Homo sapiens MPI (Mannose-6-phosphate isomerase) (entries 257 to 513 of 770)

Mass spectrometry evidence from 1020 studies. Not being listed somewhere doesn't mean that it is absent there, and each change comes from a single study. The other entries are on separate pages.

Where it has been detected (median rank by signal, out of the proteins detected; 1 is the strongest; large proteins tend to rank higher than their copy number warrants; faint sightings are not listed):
  interventricular septum | rank 2100 of 5400 (1 study)
  SCaBER cells | rank 2100 of 5400 (1 study)
  Huh1 cells | rank 2200 of 5900 (2 studies, 1900 to 2600)
  dermal fibroblasts | rank 2200 of 5800 (6 studies, 780 to 3800)
  LM2 cells | rank 2500 of 7400 (1 study)
  HepaRG cells | rank 1400 of 2200 (2 studies)
  nasal mucosa | rank 1800 of 4000 (1 study)
  C3A cells | rank 1700 of 3400 (1 study)
  KG-1a cells | rank 2300 of 6000 (1 study)
  B cells | rank 1900 of 4400 (2 studies, 1000 to 2900)
  MOLM-13 cells | rank 2200 of 5800 (3 studies, 1500 to 2600)
  Capan-2 cells | rank 2100 of 4900 (1 study)
  coronary artery endothelial cells | rank 2000 of 4700 (3 studies, 2000 to 2100)
  U937 cells | rank 2200 of 5400 (6 studies, 960 to 2700)
  cultured breast cell line | rank 2500 of 6900 (1 study)
  JeKo-1 cells | rank 2200 of 5500 (1 study)
  QH cells | rank 1800 of 3500 (1 study)
  aortic valve | rank 1800 of 3800 (1 study)
  hepatocyte spheroids | rank 1700 of 3200 (3 studies, 1400 to 1700)
  endometrium | rank 1900 of 4000 (1 study)
  kidney organoids | rank 1900 of 4200 (1 study)
  coronary artery smooth muscle cells | rank 1800 of 3600 (2 studies, 1600 to 2000)
  aortic endothelial cells | rank 2800 of 8600 (1 study)
  KMS-34 cells | rank 2000 of 4700 (1 study)
  UPMD2 cells | rank 1700 of 3200 (1 study)
  A2780 cells | rank 2500 of 7300 (3 studies, 2500 to 4300)
  platelets | rank 1800 of 3500 (4 studies, 1600 to 2200)
  imBMEP-A cells | rank 1800 of 3500 (1 study)
  EGI-1 cells | rank 2300 of 5800 (1 study)
  MFM223 and MDA-MB-231 cells | rank 2500 of 6900 (1 study)
  T cells | rank 2000 of 4400 (5 studies, 690 to 3100)
  bone marrow mesenchymal progenitor cells | rank 1800 of 3500 (1 study)
  medulloblastoma | rank 2600 of 7700 (2 studies, 2300 to 2900)
  bronchoalveolar lavage fluid | rank 1300 of 2000 (1 study)
  induced regulatory T cells | rank 1800 of 3500 (1 study)
  pancreatic cancer cells | rank 2500 of 7000 (2 studies, 2300 to 2800)
  endothelial colony forming cells | rank 2700 of 8300 (1 study)
  activated CD4+ T cells | rank 1800 of 3400 (1 study)
  heart | rank 1600 of 2800 (5 studies, 800 to 3000)
  skin-derived mast cells | rank 1900 of 4100 (1 study)
  Flp-In T-REx 293 cells | rank 2800 of 8300 (1 study)
  SD-1 cells | rank 2300 of 5700 (1 study)
  BEAS-2B cells | rank 2200 of 5200 (2 studies, 1700 to 2700)
  PeTa cells | rank 1800 of 3700 (1 study)
  tumor | rank 2400 of 6200 (1 study)
  HFFF-TERT fibroblasts (Homo sapiens with Vaccinia virus) | rank 2500 of 6900 (2 studies, 2200 to 2900)
  HepG2 cells | rank 2400 of 6400 (18 studies, middle half 1900 to 2700)
  SW480 and SW620 cells | rank 1800 of 3700 (1 study)
  OCI-Ly1 cells | rank 2700 of 7900 (1 study)
  lymphoblastoid cells | rank 1800 of 3600 (2 studies, 1500 to 2200)
  MKN cells | rank 1400 of 2200 (1 study)
  nasal epithelium ALI culture | rank 2000 of 4300 (1 study)
  NCI-H2030 cells | rank 2300 of 5600 (2 studies, 2000 to 2600)
  adrenal medulla | rank 1500 of 2400 (1 study)
  MCF7 and T47D cells | rank 2600 of 7400 (1 study)
  LS174T cells | rank 2100 of 4700 (2 studies, 2000 to 2300)
  stem cell-derived islets | rank 2100 of 4700 (1 study)
  HaCaT cells (Homo sapiens with Human alphaherpesvirus 1) | rank 2300 of 5800 (1 study)
  Ewing sarcoma cells | rank 2600 of 7300 (1 study)
  myoblasts | rank 1600 of 2700 (2 studies, 1300 to 1900)
  SW1463 cells | rank 2900 of 8600 (1 study)
  AMO-1 cells | rank 2200 of 5300 (1 study)
  iPSC-derived retinal pigment epithelium | rank 2700 of 7600 (1 study)
  KGN cells | rank 2000 of 4100 (3 studies, 1900 to 2800)
  urothelial cells | rank 2700 of 7500 (1 study)
  bronchial epithelial cells | rank 2300 of 5500 (1 study)
  cardiac fibroblasts | rank 1800 of 3200 (2 studies, 1600 to 1900)
  OV81.2 cells | rank 2600 of 7200 (1 study)
  NUGC cells | rank 1500 of 2200 (1 study)
  lung endothelial cells | rank 2900 of 8500 (1 study)
  WPMY-1 cells | rank 1700 of 3100 (1 study)
  Hs 578T cells | rank 2300 of 5500 (1 study)
  MIA PaCa-2 cells | rank 2500 of 6500 (6 studies, 2000 to 4200)
  kidney tubular epithelial cells | rank 3000 of 9200 (1 study)
  CD34+ bone marrow cells | rank 2000 of 4100 (1 study)
  liver endothelial cells | rank 2900 of 8400 (1 study)
  iPSC-derived midbrain progenitor cells | rank 2600 of 6700 (1 study)
  colon organoids | rank 2300 of 5400 (2 studies, 1900 to 2800)
  nasal epithelium ALI culture (Homo sapiens with Severe acute respiratory syndrome coronavirus 2) | rank 2100 of 4300 (1 study)
  anterior lens capsule | rank 2300 of 5500 (1 study)
  lung | rank 2300 of 5300 (6 studies, 1700 to 3400)
  ileum | rank 1900 of 3500 (1 study)
  kidney endothelial cells | rank 2900 of 8500 (1 study)
  brain endothelial cells | rank 2900 of 8500 (1 study)
  urothelial tumor cells | rank 2000 of 3700 (1 study)
  CFPAC-1 cells | rank 1500 of 2300 (1 study)
  endothelial cells | rank 2100 of 4300 (1 study)
  WaGa cells (Homo sapiens with Merkel cell polyomavirus) | rank 2100 of 4200 (1 study)
  myocardium | rank 1700 of 2800 (1 study)
  KBM-7 cells | rank 2800 of 7500 (1 study)
  OCI-AML3 cells | rank 2100 of 4300 (3 studies, 1700 to 2600)
  dental pulp stem cells | rank 2100 of 4400 (1 study)
  A431/CCKBR cells | rank 1900 of 3500 (1 study)
  TEX cells | rank 2700 of 6800 (1 study)
  pluripotent stem cell-derived neurons | rank 2100 of 4100 (1 study)
  cholangiocytes | rank 2800 of 7500 (1 study)
  monocytes | rank 2000 of 3900 (1 study)
  LM3 cells | rank 2400 of 5300 (1 study)
  N/TERT keratinocytes | rank 2200 of 4700 (1 study)
  DU145 cells | rank 2600 of 6200 (2 studies, 2500 to 2600)
  KG-1 cells | rank 2500 of 6000 (1 study)
  colorectal tumor | rank 2300 of 5100 (4 studies, 1700 to 3400)
  Huh7 cells (Homo sapiens with Severe acute respiratory syndrome coronavirus 2) | rank 2500 of 5900 (2 studies, 2200 to 2800)
  A549 cells (Homo sapiens with Simian adenovirus Y25 with Severe acute respiratory syndrome coronavirus 2) | rank 2600 of 6400 (1 study)
  medulloblastoma tumor | rank 3000 of 8300 (1 study)
  tumor interstitial fluid | rank 1600 of 2200 (1 study)
  urothelial cells (Homo sapiens with BK polyomavirus) | rank 2800 of 7500 (1 study)
  mesenchymal stem cells | rank 2600 of 6300 (3 studies, 2200 to 2700)
  SK-OV-3 cells | rank 2100 of 3900 (2 studies, 1300 to 2800)
  BxPC-3 cells | rank 1600 of 2400 (1 study)
  iPSC-derived myoblasts | rank 2500 of 5700 (1 study)
  HAP1 cells | rank 2800 of 7100 (9 studies, middle half 2300 to 3400)
  MDA-MB-231 cells | rank 2500 of 5700 (22 studies, middle half 2100 to 3100)
  trigeminal ganglion | rank 1600 of 2300 (1 study)
  HBEC3-KT cells | rank 2300 of 4600 (1 study)
  cardiac microtissue | rank 1900 of 3300 (1 study)
  brain organoids (Homo sapiens with Oropouche virus) | rank 2400 of 5200 (1 study)
  myoblasts (Homo sapiens with Zika virus) | rank 1900 of 3300 (1 study)
  SK-N-BE(2) cells | rank 2700 of 6600 (2 studies, 2400 to 3000)
  OECM-1 cells | rank 2700 of 6700 (1 study)
  blood outgrowth endothelial cells | rank 3000 of 8300 (1 study)
  esophagus | rank 2600 of 6000 (1 study)
  bronchial epithelial cells (Homo sapiens with Severe acute respiratory syndrome coronavirus 2) | rank 2500 of 5400 (1 study)
  MUTZ-3 cells | rank 2200 of 4200 (1 study)
  PC-3 cells | rank 2800 of 7200 (6 studies, 1100 to 3900)
  A549 cells | rank 2700 of 6500 (24 studies, middle half 2400 to 3000)
  MEG-01 cells | rank 2900 of 7300 (2 studies, 2600 to 3100)
  pancreatic duct-like organoids | rank 2400 of 5200 (2 studies, 1900 to 3000)
  RKO cells | rank 2800 of 7000 (5 studies, 900 to 4600)
  cardiac endothelial cells | rank 3100 of 8400 (1 study)
  MRC-5 cells (Homo sapiens with Simian adenovirus Y25 with Severe acute respiratory syndrome coronavirus 2) | rank 2600 of 5900 (1 study)
  melanoma | rank 2900 of 7400 (2 studies, 2800 to 3000)
  iPSC-derived neural cells | rank 3100 of 8300 (1 study)
  DLD-1 cells | rank 2300 of 4600 (7 studies, 1600 to 3600)
  RS4;11 cells | rank 2600 of 5800 (1 study)
  MRC-5 cells | rank 2400 of 4700 (2 studies, 2300 to 2400)
  bone marrow plasma cells | rank 2400 of 4900 (2 studies, 1400 to 3500)
  naive pluripotent stem cells | rank 2300 of 4300 (1 study)
  A1847 cells | rank 2300 of 4400 (1 study)
  NCI-H1568 cells | rank 2900 of 7200 (1 study)
  skin mast cells | rank 1900 of 2900 (1 study)
  differentiated neural progenitor cells | rank 2700 of 5900 (1 study)
  ovary | rank 2100 of 3600 (2 studies, 1200 to 2900)
  H4 cells | rank 2500 of 5100 (1 study)
  internal thoracic artery endothelial cells | rank 1900 of 3000 (1 study)
  A549-ACE2 cells (Homo sapiens with Severe acute respiratory syndrome-related coronavirus) | rank 2600 of 5700 (1 study)
  TT cells | rank 3100 of 8100 (1 study)
  HPAF-II cells | rank 2200 of 3800 (2 studies, 1900 to 2400)
  keratinocytes | rank 2300 of 4200 (4 studies, 1700 to 2800)
  Mono-Mac-6 cells | rank 2700 of 6000 (1 study)
  pancreatic stellate cells | rank 2300 of 4200 (1 study)
  patient-derived glioblastoma cells | rank 2200 of 4100 (1 study)
  Caco-2 cells | rank 2400 of 4900 (6 studies, 750 to 4200)
  NCI-H1975 cells | rank 2600 of 5500 (2 studies, 1900 to 3300)
  adipose tissue mast cells | rank 1900 of 3000 (1 study)
  sputum | rank 1800 of 2600 (1 study)
  MM6 cells | rank 2700 of 5900 (1 study)
  MCF10A cells | rank 3000 of 7200 (5 studies, 2000 to 4200)
  epidermis of skin equivalent | rank 2100 of 3700 (1 study)
  A549-ACE2 cells | rank 2700 of 5700 (3 studies, 1200 to 4400)
  pancreatic neuroendocrine neoplasm | rank 3000 of 7000 (1 study)
  OCI-AML5 cells | rank 2700 of 5900 (1 study)
  Merkel cell carcinoma xenograft tumor (Homo sapiens with Mus musculus) | rank 3700 of 11000 (1 study)
  placental villi (Homo sapiens with Zika virus) | rank 2000 of 3200 (1 study)
  HT-29 cells | rank 3100 of 7500 (5 studies, 1800 to 3900)
  midbrain organoids | rank 2400 of 4400 (2 studies, 1700 to 3000)
  SK-MEL-28 cells | rank 3700 of 11000 (1 study)
  BT-20 cells | rank 2300 of 4000 (1 study)
  ARPE-19 cells | rank 2900 of 6600 (2 studies, 2500 to 3400)
  fibroblasts | rank 3100 of 7500 (2 studies, 1400 to 4800)
  BJ-5ta cells | rank 2900 of 6400 (1 study)
  A549-ACE2 cells (Homo sapiens with Severe acute respiratory syndrome coronavirus 2) | rank 2700 of 5700 (3 studies, 1100 to 4400)
  LGG275 astrocytoma cells | rank 2600 of 5300 (1 study)
  melanoma tumor | rank 1900 of 2700 (1 study)
  DKFZ-BT66 cells | rank 2700 of 5700 (1 study)
  Calu-3 cells (Homo sapiens with Severe acute respiratory syndrome coronavirus 2) | rank 3100 of 7400 (4 studies, 960 to 4100)
  colorectal cancer organoids | rank 2900 of 6300 (2 studies, 2100 to 3600)
  skin tumor | rank 2900 of 6500 (1 study)
  brainstem organoids | rank 2000 of 3000 (1 study)
  HT-1080 cells | rank 2600 of 5000 (5 studies, 1900 to 3400)
  ALL-SIL cells | rank 2100 of 3300 (1 study)
  trophoblast stem cells | rank 2700 of 5200 (2 studies, 2400 to 2900)
  Ishikawa cells | rank 2700 of 5400 (2 studies, 1400 to 4000)
  cytotrophoblast progenitor cells | rank 2000 of 2900 (1 study)
  Kasumi-1 cells | rank 2500 of 4500 (3 studies, 2200 to 2600)
  low-grade serous ovarian carcinoma cell lines | rank 2700 of 5500 (1 study)
  peripheral blood AML blasts | rank 2800 of 5500 (1 study)
  HCT116 cells | rank 2800 of 5700 (28 studies, middle half 2100 to 3500)
  T-ALL cells | rank 3200 of 7500 (1 study)
  HUVEC | rank 3200 of 7500 (4 studies, 2200 to 3700)
  urothelial tumoroids | rank 2300 of 3800 (1 study)
  Caco-2 cells (Homo sapiens with Severe acute respiratory syndrome coronavirus 2) | rank 2700 of 5100 (4 studies, 2500 to 4200)
  RPE1 cells | rank 2700 of 5100 (2 studies, 2600 to 2800)
  K562 cells | rank 2900 of 6200 (17 studies, middle half 2700 to 3300)
  meibomian gland carcinoma cells | rank 2300 of 3800 (1 study)
  breast | rank 2900 of 5900 (3 studies, 1100 to 3100)
  iPSC-derived neurons | rank 3100 of 6800 (6 studies, 2400 to 4300)
  143B cells | rank 2500 of 4500 (1 study)
  teratoma | rank 2200 of 3400 (1 study)
  temporal cortex | rank 2600 of 4800 (2 studies, 1700 to 3600)
  SIG-M5 cells | rank 2900 of 5800 (1 study)
  SK-MEL-239 cells | rank 2600 of 4700 (1 study)
  BT-549 cells | rank 3200 of 7000 (3 studies, 1600 to 3400)
  iPSC-derived cortical neurons | rank 2800 of 5500 (2 studies, 2600 to 3000)
  MelJuSo cells | rank 3100 of 6700 (1 study)
  Caki-2 cells | rank 2200 of 3300 (1 study)
  induced neurons | rank 3400 of 7600 (3 studies, 2800 to 4500)
  A549 cells (Homo sapiens with Influenza A virus) | rank 2900 of 5600 (3 studies, 2600 to 3000)
  HGEK-16 gingival keratinocytes (Homo sapiens with Aggregatibacter aphrophilus with Aggregatibacter actinomycetemcomitans) | rank 2200 of 3300 (1 study)
  mammary epithelial and breast cancer cell lines | rank 2500 of 4300 (1 study)
  THP-1 cells (Homo sapiens with Mycobacterium marinum) | rank 2100 of 3100 (1 study)
  H460 cells | rank 3100 of 6500 (1 study)
  MO3.13 cells | rank 2200 of 3200 (1 study)
  MCF7-TR cells | rank 2200 of 3100 (1 study)
  colon cancer cells | rank 3000 of 6100 (1 study)
  HGEK-16 gingival keratinocytes (Homo sapiens with Aggregatibacter aphrophilus) | rank 2200 of 3300 (1 study)
  SK-MEL-147 cells | rank 3500 of 8000 (1 study)
  stem cell-derived cerebral organoids | rank 2900 of 5600 (1 study)
  22Rv1 cells | rank 2800 of 5100 (8 studies, middle half 1900 to 3500)
  SK-MEL-2 cells | rank 3200 of 6600 (1 study)
  diffuse intrinsic pontine glioma cells | rank 2200 of 3300 (1 study)
  blood | rank 2300 of 3400 (1 study)
  HEL cells | rank 2900 of 5500 (1 study)
  placental villi | rank 2200 of 3200 (1 study)
  cervical squamous cell carcinoma cells | rank 3100 of 6300 (1 study)
  AsPC-1 cells | rank 3200 of 6700 (1 study)
  hTERT RPE-1 cells | rank 3500 of 7800 (2 studies, 3200 to 3700)
  SK-HEP-1 cells | rank 2400 of 3600 (1 study)
  pancreatic stroma | rank 2900 of 5300 (1 study)
  LNCaP AI cells | rank 3300 of 6700 (1 study)
  SKOV3-IP1 cells | rank 3200 of 6300 (1 study)
  dermal microvascular endothelial cells | rank 3300 of 6700 (2 studies, 2500 to 4100)
  IMR-90 cells | rank 3500 of 7500 (1 study)
  THP-1 cells | rank 3100 of 6100 (9 studies, middle half 2900 to 3400)
  UT-7 cells | rank 3100 of 5900 (1 study)
  SET-2 cells | rank 3100 of 5900 (1 study)
  mature monocyte-derived dendritic cells (Homo sapiens with human herpesvirus 2) | rank 2500 of 3800 (1 study)
  brain microvascular endothelial cells | rank 3300 of 6500 (2 studies, 2800 to 3700)
  CCRF-CEM cells | rank 2400 of 3600 (1 study)
  PSN1 cells | rank 3800 of 8900 (1 study)
  H1299 cells | rank 3100 of 5900 (2 studies, 2800 to 3400)
  skin | rank 2800 of 4700 (5 studies, 1400 to 3200)
  A-498 cells | rank 3500 of 7400 (1 study)
  KYSE-270 cells | rank 3700 of 8300 (1 study)
  U1 cells (Homo sapiens with Human immunodeficiency virus 1) | rank 3300 of 6400 (1 study)
  dermal lymphatic endothelial cells | rank 2800 of 4600 (1 study)
  blood neutrophils | rank 2700 of 4200 (4 studies, 2600 to 2800)
  U-87 MG cells | rank 3600 of 7900 (2 studies, 3000 to 4200)
  A549 cells (Homo sapiens with Severe acute respiratory syndrome coronavirus 2) | rank 3000 of 5500 (2 studies, 2000 to 4100)
  GP2d cells | rank 3200 of 6200 (1 study)
  HFFF2 cells (Homo sapiens with Human betaherpesvirus 5) | rank 3400 of 6800 (1 study)
  SW1990 cells | rank 3400 of 7000 (1 study)
  KM12 cells | rank 2700 of 4300 (1 study)
  iPSC-derived dopaminergic neurons | rank 3900 of 8800 (1 study)
  SNU-C5 cells (Homo sapiens with Escherichia coli) | rank 3900 of 9100 (1 study)
  H9 embryonic stem cells | rank 2800 of 4600 (1 study)
  HPNE cells | rank 2900 of 4900 (1 study)